**cnt-1 (Arf-GAP with ANK repeat and PH domain-containing protein cnt-1), Caenorhabditis elegans**

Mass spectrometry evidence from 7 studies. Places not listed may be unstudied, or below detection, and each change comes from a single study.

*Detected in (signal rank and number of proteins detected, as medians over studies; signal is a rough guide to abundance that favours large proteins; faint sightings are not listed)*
young adult — rank 2300 of 5400 (1 study)
whole animal — rank 3100 of 4700 (2 studies, 2900 to 3200)
L4 larva — rank 4000 of 6000 (1 study)

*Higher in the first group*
insoluble protein aggregates from Caenorhabditis elegans | day 6 vs day 0, wild type | 1.7× (n=3)
whole adult C. elegans worms | day 5 vs day 1 of adulthood, wild type | 2.6× (n=4)
whole adult Caenorhabditis elegans worms fed E. coli HT115 | tif-1A RNAi vs control RNAi at adult day 12 | 1.7× (n=5)